== kdsB, 3-deoxy-manno-octulosonate cytidylyltransferase, Pseudomonas putida ==

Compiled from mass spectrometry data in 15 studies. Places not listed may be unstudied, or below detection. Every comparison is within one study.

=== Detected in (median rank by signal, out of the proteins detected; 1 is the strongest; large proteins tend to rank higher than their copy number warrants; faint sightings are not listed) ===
cultured cells: no. 840 of 2000 (15 studies, middle half 750 to 910)

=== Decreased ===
48 h vs 8 h in deepwell plates, in Pseudomonas putida KT2440 engineered strain 2595: 1.6x (n=3)
50 uM PQQ vs DMSO, start-phase culture, in Pseudomonas putida KT2440 cells: 2.5x (n=4)
acetate-evolved clone vs parental strain, both grown in 100 mM acetate, in genome-reduced Pseudomonas putida KT2440 SEM1.4 cells grown on acetate minimal medium: 2.1x (n=4)